**Pseudomonas putida rplR (Large ribosomal subunit protein uL18)**

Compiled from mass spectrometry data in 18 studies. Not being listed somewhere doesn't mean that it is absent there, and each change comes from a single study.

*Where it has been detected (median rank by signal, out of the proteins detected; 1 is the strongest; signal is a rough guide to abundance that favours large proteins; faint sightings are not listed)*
  cultured cells  no. 93 of 2000 (17 studies, middle half 67 to 160)

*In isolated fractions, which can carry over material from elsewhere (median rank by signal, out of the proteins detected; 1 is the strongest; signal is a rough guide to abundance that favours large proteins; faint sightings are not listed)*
  cultured cells, membranes  no. 84 of 2400 (1 study)

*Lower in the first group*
  CRISPRi of PP_0812, PP_0815 vs control strain — Pseudomonas putida KT2440 isoprenol-producing CRISPRi strains — 1.8x (n=3)
  CRISPRi of PP_0812, PP_4189 vs control strain — Pseudomonas putida KT2440 isoprenol-producing CRISPRi strains — 1.6x (n=3)
  CRISPRi of PP_0813, PP_0815, PP_1317 vs control strain — Pseudomonas putida KT2440 isoprenol-producing CRISPRi strains — 1.9x (n=3)
  CRISPRi PP_0368+PP_0751+PP_0812+PP_0815 vs control strain — Pseudomonas putida KT2440 CRISPRi strains engineered for isoprenol production — 1.5x (n=3)
  CRISPRi PP_0812+PP_0815+PP_4189 vs control strain — Pseudomonas putida KT2440 CRISPRi strains engineered for isoprenol production — 1.5x (n=3)
  CRISPRi PP_0813+PP_0814+PP_0815 vs control strain — Pseudomonas putida KT2440 CRISPRi strains engineered for isoprenol production — 2x (n=3)